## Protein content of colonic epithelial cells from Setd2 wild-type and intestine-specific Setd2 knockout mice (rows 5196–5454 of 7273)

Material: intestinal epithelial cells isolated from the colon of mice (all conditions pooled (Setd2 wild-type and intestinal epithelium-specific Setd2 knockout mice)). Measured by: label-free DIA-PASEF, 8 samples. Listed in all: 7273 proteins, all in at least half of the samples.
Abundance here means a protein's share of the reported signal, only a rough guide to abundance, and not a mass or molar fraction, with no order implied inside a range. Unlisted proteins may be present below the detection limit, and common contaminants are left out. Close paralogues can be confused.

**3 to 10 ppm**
* Alpha/beta hydrolase domain-containing protein 17C (Abhd17c) [Q8VCV1]
* (Lyso)-N-acylphosphatidylethanolamine lipase (Abhd4) [Q8VD66]
* Actin-related protein 8 (Actr8) [Q8R2S9]
* Adhesion G protein-coupled receptor L2 (Adgrl2) [Q8JZZ7]
* Arf-GAP domain and FG repeat-containing protein 2 (Agfg2) [Q80WC7]
* AHNAK nucleoprotein 2 (Ahnak2) [A0A7N9VR94]
* Chitobiosyldiphosphodolichol beta-mannosyltransferase (Alg1) [Q921Q3]
* Pancreatic alpha-amylase 2a5 (Amy2a5) [P00688]
* Anaphase-promoting complex subunit 2 (Anapc2) [Q8BZQ7]
* Ankyrin repeat domain-containing protein 11 (Ankrd11) [E9Q4F7]
* tRNA endonuclease ANKZF1 (Ankzf1) [Q80UU1]
* Anoctamin-9 (Ano9) [P86044]
* AT-rich interactive domain-containing protein 2 (Arid2) [E9Q7E2]
* Armadillo repeat-containing protein 6 (Armc6) [Q8BNU0]
* Arf-GAP with SH3 domain, ANK repeat and PH domain-containing protein 2 (Asap2) [Q7SIG6]
* Activating signal cointegrator 1 complex subunit 1 (Ascc1) [Q9D8Z1]
* Activating signal cointegrator 1 complex subunit 2 (Ascc2) [Q91WR3]
* 60 kDa lysophospholipase (Aspg) [A0JNU3]
* Autophagy-related protein 16-1 (Atg16l1) [Q8C0J2]
* Plasma membrane calcium-transporting ATPase 2 (Atp2b2) [Q9R0K7]
* Potassium-transporting ATPase alpha chain 1 (Atp4a) [Q64436]
* BAR/IMD domain-containing adapter protein 2 (Baiap2) [Q8BKX1]
* Myc box-dependent-interacting protein 1 (Bin1) [O08539]
* Bridge-like lipid transfer protein family member 2 (Bltp2) [Q5SYL3]
* Biorientation of chromosomes in cell division protein 1-like 1 (Bod1l) [E9Q6J5]
* Bromodomain-containing protein 1 (Brd1) [G5E8P1]
* Bromodomain-containing protein 9 (Brd9) [Q3UQU0]
* Breast cancer metastasis-suppressor 1 homolog (Brms1) [Q99N20]
* BSD domain-containing protein 1 (Bsdc1) [Q80Y55]
* Butyrophilin, subfamily 3, member A3 (Btnl4) [A2CG29]
* Cathelicidin antimicrobial peptide (Camp) [P51437]
* Calpain-7 (Capn7) [Q9R1S8]
* Caveolae-associated protein 2 (Cavin2) [Q63918]
* H-2 class II histocompatibility antigen gamma chain (Cd74) [P04441]
* Cell division cycle protein 27 homolog (Cdc27) [A2A6Q5]
* Cell surface hyaluronidase (Cemip2) [Q5FWI3]
* Centrosomal protein of 131 kDa (Cep131) [Q62036]
* Craniofacial development protein 1 (Cfdp1) [O88271]
* Rab proteins geranylgeranyltransferase component A 1 (Chm) [Q9QXG2]
* CLIP-associating protein 1 (Clasp1) [Q80TV8]
* Cx9C motif-containing protein 4 (Cmc4) [Q61908]
* Metal transporter CNNM3 (Cnnm3) [Q32NY4]
* COMM domain-containing protein 1 (Commd1) [Q8K4M5]
* COMM domain-containing protein 2 (Commd2) [Q8BXC6]
* COMM domain-containing protein 7 (Commd7) [Q8BG94]
* Histone lysine acetyltransferase CREBBP (Crebbp) [P45481]
* Carboxy-terminal domain RNA polymerase II polypeptide A small phosphatase 1 (Ctdsp1) [P58466]
* CXXC-type zinc finger protein 1 (Cxxc1) [Q9CWW7]
* Cytochrome P450 (Cyp2d34) [L7N463]
* Cytochrome P450 2D9 (Cyp2d9) [P11714]
* CYFIP-related Rac1 interactor A (Cyria) [Q8BHZ0]
* RIKEN cDNA D630039A03 gene (D630039A03Rik) [Q8K0M7]
* Lariat debranching enzyme (Dbr1) [Q923B1]
* Decorin (Dcn) [P28654]
* ATP-dependent RNA helicase DDX51 (Ddx51) [Q6P9R1]
* Microprocessor complex subunit DGCR8 (Dgcr8) [Q9EQM6]
* Diacylglycerol kinase delta (Dgkd) [E9PUQ8]
* Protein diaphanous homolog 2 (Diaph2) [O70566]
* Disco-interacting protein 2 homolog B (Dip2b) [Q3UH60]
* DnaJ homolog subfamily B member 14 (Dnajb14) [Q149L6]
* DnaJ homolog subfamily B member 4 (Dnajb4) [Q9D832]
* DnaJ homolog subfamily C member 17 (Dnajc17) [Q91WT4]
* DnaJ homolog subfamily C member 30, mitochondrial (Dnajc30) [P59041]
* 5-hydroxymethyl-dUMP N-hydrolase (Dnph1) [Q80VJ3]
* Dedicator of cytokinesis protein 9 (Dock9) [Q8BIK4]
* Decapping and exoribonuclease protein (Dxo) [O70348]
* Dynein light chain Tctex-type 3 (Dynlt3) [P56387]
* ER degradation-enhancing alpha-mannosidase-like protein 2 (Edem2) [Q8BJT9]
* Eukaryotic elongation factor 2 kinase (Eef2k) [O08796]
* EGF-containing fibulin-like extracellular matrix protein 2 (Efemp2) [Q9WVJ9]
* Eukaryotic translation initiation factor 2 subunit 3, Y-linked (Eif2s3y) [Q9Z0N2]
* Ephrin type-A receptor 2 (Epha2) [Q03145]
* Ephrin type-B receptor 3 (Ephb3) [P54754]
* Histone-lysine N-methyltransferase EZH2 (Ezh2) [Q61188]
* FAS-associated death domain protein (Fadd) [Q61160]
* Protein FAM185A (Fam185a) [Q7TPD2]
* Protein FAM83G (Fam83g) [Q5SWY7]
* Fatty acyl-CoA reductase 2 (Far2) [Q7TNT2]
* Fibronectin type III domain-containing protein 3B (Fndc3b) [Q6NWW9]
* Fos-related antigen 2 (Fosl2) [P47930]
* Growth arrest-specific protein 6 (Gas6) [Q61592]
* Non-lysosomal glucosylceramidase (Gba2) [Q69ZF3]
* Gamma-glutamylcyclotransferase (Ggct) [Q9D7X8]
* GH3 domain-containing protein (Ghdc) [Q99J23]
* DNA replication complex GINS protein PSF1 (Gins1) [Q9CZ15]
* UDP-N-acetylglucosamine transferase subunit ALG13 (Glt28d2) [Q8BML3]
* Guanine nucleotide-binding protein G(o) subunit alpha (Gnao1) [P18872]
* G-patch domain and KOW motifs-containing protein (Gpkow) [Q56A08]
* Glutathione S-transferase Mu 3 (Gstm3) [P19639]
* General transcription factor IIE subunit 1 (Gtf2e1) [Q9D0D5]
* Granzyme B(G,H) (Gzmb) [P04187]
* HEAT repeat-containing protein 3 (Heatr3) [Q8BQM4]
* 4-hydroxyphenylpyruvate dioxygenase (Hpd) [P49429]
* Hydroxylysine kinase (Hykk) [Q5U5V2]
* Huntingtin-interacting protein K (Hypk) [Q9CR41]
* Ighv5-9-1 [A0A075B5Q6]
* Immunoglobulin heavy variable 6-6 (Ighv6-6) [A0A075B5T3]
* Immunoglobulin kappa variable 3-2 (Igkv3-2) [A0A075B5P0]
* Immunoglobulin kappa variable 8-28 (Igkv8-28) [A0A075B5N3]
* Immunoglobulin kappa chain variable 9-120 (Igkv9-120) [P01639]
* Interferon regulatory factor 2-binding protein 1 (Irf2bp1) [Q8R3Y8]
* Immunity-related GTPase family Q protein (Irgq) [Q8VIM9]
* Isochorismatase domain-containing protein 2B (Isoc2b) [Q9DCC7]
* Intersectin-1 (Itsn1) [Q9Z0R4]
* Transcription factor JunD (Jund) [P15066]
* KAT8 regulatory NSL complex subunit 1 (Kansl1) [Q80TG1]
* KAT8 regulatory NSL complex subunit 3 (Kansl3) [A2RSY1]
* Kelch repeat and BTB domain-containing protein 11 (Kbtbd11) [Q8BNW9]
* Keratinocyte-associated transmembrane protein 2 (Kct2) [Q8K201]
* Keratinocyte differentiation factor 1 (Kdf1) [A2A9F4]
* Kinesin-like protein KIF20A (Kif20a) [P97329]
* DNA/RNA-binding protein KIN17 (Kin) [Q8K339]
* Kynurenine--oxoglutarate transaminase 1 (Kyat1) [Q8BTY1]
* Galectin-8 (Lgals8) [Q9JL15]
* Hormone-sensitive lipase (Lipe) [P54310]
* Lipoyl amidotransferase LIPT1, mitochondrial (Lipt1) [Q8VCM4]
* Leucine-rich repeat-containing protein 41 (Lrrc41) [Q8K1C9]
* Macoilin (Maco1) [Q7TQE6]
* Alpha-mannosidase 2C1 (Man2c1) [Q91W89]
* Mediator of RNA polymerase II transcription subunit 10 (Med10) [Q9CXU0]
* Mediator of RNA polymerase II transcription subunit 19 (Med19) [Q8C1S0]
* Mediator of RNA polymerase II transcription subunit 21 (Med21) [Q9CQ39]
* Mediator of RNA polymerase II transcription subunit 23 (Med23) [Q80YQ2]
* Mediator of RNA polymerase II transcription subunit 27 (Med27) [Q9DB40]
* Mediator of RNA polymerase II transcription subunit 9 (Med9) [Q8VCS6]
* Hepatocyte growth factor receptor (Met) [P16056]
* RNA N(6)-adenosine-methyltransferase METTL16 (Mettl16) [Q9CQG2]
* Major facilitator superfamily domain-containing protein 6 (Mfsd6) [Q8CBH5]
* Mitochondrial genome maintenance exonuclease 1 (Mgme1) [Q9CXC3]
* Mitotic deacetylase associated SANT domain protein (Mideas) [E9Q2I4]
* Misshapen-like kinase 1 (Mink1) [Q9JM52]
* MIT domain-containing protein 1 (Mitd1) [Q8VDV8]
* ATPase MORC2A (Morc2a) [Q69ZX6]
* Mortality factor 4-like protein 1 (Morf4l1) [P60762]
* Mortality factor 4-like protein 2 (Morf4l2) [Q9R0Q4]
* M-phase phosphoprotein 6 (Mphosph6) [Q9D1Q1]
* Macrophage mannose receptor 1 (Mrc1) [Q61830]
* rRNA methyltransferase 3, mitochondrial (Mrm3) [Q5ND52]
* Large ribosomal subunit protein mL52 (Mrpl52) [Q9D0Y8]
* ATP synthase F(0) complex subunit a (Mtatp6) [P00848]
* Mucin 3A, cell surface associated (Muc3a) [Q3U5A2]
* Myeloid differentiation primary response protein MyD88 (Myd88) [P22366]
* Myocardial zonula adherens protein (Myzap) [Q3UIJ9]
* Condensin complex subunit 2 (Ncaph) [Q8C156]
* NADH dehydrogenase (ubiquinone) complex I, assembly factor 6 (Ndufaf6) [A2AIL4]
* Serine/threonine-protein kinase Nek7 (Nek7) [Q9ES74]
* Nucleolar protein 10 (Nol10) [Q5RJG1]
* ADP-ribose glycohydrolase OARD1 (Oard1) [Q8R5F3]
* Optineurin (Optn) [Q8K3K8]
* Origin recognition complex subunit 3 (Orc3) [Q9JK30]
* Esterase OVCA2 (Ovca2) [Q9D7E3]
* Membrane progestin receptor gamma (Paqr5) [Q9DCU0]
* cGMP-inhibited 3',5'-cyclic phosphodiesterase 3A (Pde3a) [Q9Z0X4]
* Peroxisomal targeting signal 2 receptor (Pex7) [P97865]
* E3 SUMO-protein ligase PIAS1 (Pias1) [O88907]
* Phosphoinositide 3-kinase regulatory subunit 4 (Pik3r4) [Q8VD65]
* Phosphatidylinositol 4-phosphate 5-kinase type-1 beta (Pip5k1b) [P70181]
* 1-phosphatidylinositol 4,5-bisphosphate phosphodiesterase gamma-2 (Plcg2) [Q8CIH5]
* Placenta-expressed transcript 1 protein (Plet1) [Q8VEN2]
* Protein O-glucosyltransferase 1 (Poglut1) [Q8BYB9]
* Ribonuclease P protein subunit p29 (Pop4) [Q9CR08]
* RING-type E3 ubiquitin-protein ligase PPIL2 (Ppil2) [Q9D787]
* Protein phosphatase 1 regulatory subunit 21 (Ppp1r21) [Q3TDD9]
* Serine/threonine-protein phosphatase 2A 65 kDa regulatory subunit A beta isoform (Ppp2r1b) [Q7TNP2]
* Calcineurin subunit B type 1 (Ppp3r1) [Q63810]
* PR domain zinc finger protein 2 (Prdm2) [A2A7B5]
* PRELI domain-containing protein 2 (Prelid2) [Q0VBB0]
* Prolyl endopeptidase-like (Prepl) [Q8C167]
* DNA primase small subunit (Prim1) [P20664]
* Protein kinase C iota type (Prkci) [Q62074]
* Mitochondrial ribonuclease P catalytic subunit (Prorp) [Q8JZY4]
* Proline-rich protein 15-like protein (Prr15l) [Q8JZM2]
* Probable peptidyl-tRNA hydrolase (Ptrh1) [Q8BW00]
* 2-phosphoxylose phosphatase 1 (Pxylp1) [Q8BHA9]
* UPF0688 protein C1orf174 homolog (Q80WR5)
* Uncharacterized protein C11orf98 homolog (Q9D937)
* Glutaminyl-peptide cyclotransferase-like protein (Qpctl) [Q8BH73]
* Queuine tRNA-ribosyltransferase accessory subunit 2 (Qtrt2) [B8ZXI1]
* Ras-related protein Rab-17 (Rab17) [P35292]
* Ras-related protein Rap-2a (Rap2a) [Q80ZJ1]
* Putative ribosome-binding factor A, mitochondrial (Rbfa) [Q6P3B9]
* Probable RNA-binding protein 19 (Rbm19) [Q8R3C6]
* RCC1-like G exchanging factor-like protein (Rcc1l) [Q9CYF5]
* RING finger and CHY zinc finger domain-containing protein 1 (Rchy1) [Q9CR50]
* MHC class II regulatory factor RFX1 (Rfx1) [P48377]
* E3 ubiquitin-protein ligase RING1 (Ring1) [O35730]
* Mitochondrial mRNA pseudouridine synthase Rpusd3 (Rpusd3) [Q14AI6]
* RUN domain-containing protein 1 (Rundc1) [Q0VDN7]
* SAP30-binding protein (Sap30bp) [Q02614]
* Lathosterol oxidase (Sc5d) [O88822]
* Sex comb on midleg-like protein 4 (Scml4) [Q80VG1]
* Protein SDA1 homolog (Sdad1) [Q80UZ2]
* Vesicle-trafficking protein SEC22a (Sec22a) [Q8BH47]
* Sentrin-specific protease 1 (Senp1) [P59110]
* Alpha-1-antitrypsin 1-1 (Serpina1a/Serpina1c) [P07758]
* Histone-lysine N-methyltransferase SETD1A (Setd1a) [E9PYH6]
* SAGA-associated factor 29 (Sgf29) [Q9DA08]
* SH3 domain-binding protein 1 (Sh3bp1) [P55194]
* SH3 domain-containing kinase-binding protein 1 (Sh3kbp1) [Q8R550]
* SH3KBP1-binding protein 1 (Shkbp1) [Q6P7W2]
* Suppressor of IKBKE 1 (Sike1) [Q9CPR7]
* Mitoferrin-2 (Slc25a28) [Q8R0Z5]
* Mitochondrial coenzyme A transporter SLC25A42 (Slc25a42) [Q8R0Y8]
* Band 3 anion transport protein (Slc4a1) [P04919]
* Y+L amino acid transporter 1 (Slc7a7) [Q9Z1K8]
* Sodium/calcium exchanger 1 (Slc8a1) [P70414]
* Mothers against decapentaplegic homolog 1 (Smad1) [P70340]
* U4/U6.U5 small nuclear ribonucleoprotein 27 kDa protein (Snrnp27) [Q8K194]
* Sperm-associated antigen 7 (Spag7) [Q7TNE3]
* Spindlin-1 (Spin1) [Q61142]
* Protein SPT2 homolog (Spty2d1) [Q68FG3]
* AMSH-like protease (Stambpl1) [Q76N33]
* Signal transducer and activator of transcription 2 (Stat2) [Q9WVL2]
* Signal transducer and activator of transcription 5B (Stat5b) [P42232]
* Small ubiquitin-related modifier 2 (Sumo2) [P61957]
* STAGA complex 65 subunit gamma (Supt7l) [Q9CZV5]
* Nesprin-1 (Syne1) [Q6ZWR6]
* TAF6-like RNA polymerase II p300/CBP-associated factor-associated factor 65 kDa subunit 6L (Taf6l) [Q8R2K4]
* RISC-loading complex subunit TARBP2 (Tarbp2) [P97473]
* TBC1 domain family member 10A (Tbc1d10a) [P58802]
* TBC1 domain family member 10B (Tbc1d10b) [Q8BHL3]
* TBC1 domain family member 9B (Tbc1d9b) [Q5SVR0]
* Tubulin-specific chaperone C (Tbcc) [Q8VCN9]
* Serine/threonine-protein kinase TBK1 (Tbk1) [Q9WUN2]
* TATA-box-binding protein (Tbp) [P29037]
* Acyl-coenzyme A thioesterase THEM4 (Them4) [Q3UUI3]
* TLE family member 5 (Tle5) [P63002]
* TM2 domain-containing protein 2 (Tm2d2) [Q8R0I4]
* Delta(14)-sterol reductase TM7SF2 (Tm7sf2) [Q71KT5]
* Transmembrane 7 superfamily member 3 (Tm7sf3) [Q9CRG1]
* Transmembrane and coiled-coil domains protein 1 (Tmcc1) [Q69ZZ6]
* E3 ubiquitin-protein ligase TM129 (Tmem129) [Q8K304]
* Transmembrane protein 139 (Tmem139) [E9PX92]
* Transmembrane protein 161B (Tmem161b) [Q8C2L6]
* Protein kish-B (Tmem167b) [Q80X45]
* Transmembrane protease serine 2 (Tmprss2) [Q9JIQ8]
* Tumor necrosis factor alpha-induced protein 8 (Tnfaip8) [Q921Z5]
* Tumor protein p63-regulated gene 1-like protein (Tprg1l) [Q9DBS2]
* E3 ubiquitin-protein ligase TRIM21 (Trim21) [Q62191]
* Activating signal cointegrator 1 (Trip4) [Q9QXN3]
* Speckle targeted PIP5K1A-regulated poly(A) polymerase (Tut1) [Q8R3F9]
* S-adenosyl-L-methionine-dependent tRNA 4-demethylwyosine synthase TYW1 (Tyw1) [Q8BJM7]
* Ubiquitin-conjugating enzyme E2 E1 (Ube2e1) [P52482]
* Ubiquitin carboxyl-terminal hydrolase 24 (Usp24) [B1AY13]
* Ubiquitin carboxyl-terminal hydrolase 25 (Usp25) [P57080]
* Ubiquitin carboxyl-terminal hydrolase 43 (Usp43) [Q8BUM9]
* Vascular endothelial zinc finger 1 (Vezf1) [Q5SXC4]
* Spermatogenesis-defective protein 39 homolog (Vipas39) [Q8BGQ1]
* Vacuolar protein sorting-associated protein 33A (Vps33a) [Q9D2N9]
* WASH complex subunit 3 (Washc3) [Q9CR27]
* WASH complex subunit 4 (Washc4) [Q3UMB9]
* tRNA (guanine-N(7)-)-methyltransferase non-catalytic subunit WDR4 (Wdr4) [Q9EP82]
* Xylulose kinase (Xylb) [Q3TNA1]
* YTH domain-containing family protein 2 (Ythdf2) [Q91YT7]
* Palmitoyltransferase ZDHHC17 (Zdhhc17) [Q80TN5]
* Zinc finger protein 384 (Zfp384) [E9Q1A5]
* Zinc finger protein 593 (Znf593) [Q9DB42]
* E3 ubiquitin-protein ligase ZNF598 (Znf598) [Q80YR4]
* Protein ZNRD2 (Znrd2) [P56873]